## Mycobacterium tuberculosis gatA Glutamyl-tRNA(Gln) amidotransferase subunit A

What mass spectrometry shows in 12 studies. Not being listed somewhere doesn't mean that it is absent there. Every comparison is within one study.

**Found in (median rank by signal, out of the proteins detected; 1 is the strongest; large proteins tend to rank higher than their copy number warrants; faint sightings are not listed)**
cultured cells [rank 610 of 2000 (11 studies, middle half 450 to 700)]

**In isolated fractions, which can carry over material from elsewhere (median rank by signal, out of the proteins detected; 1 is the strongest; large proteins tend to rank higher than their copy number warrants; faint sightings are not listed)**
cultured cells, culture medium [rank 160 of 780 (1 study)]

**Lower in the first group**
acid stress pH 4.5 vs pH 6.5, in culture filtrate of Mycobacterium tuberculosis clinical isolate S169 cultures: 1.7× (n=3)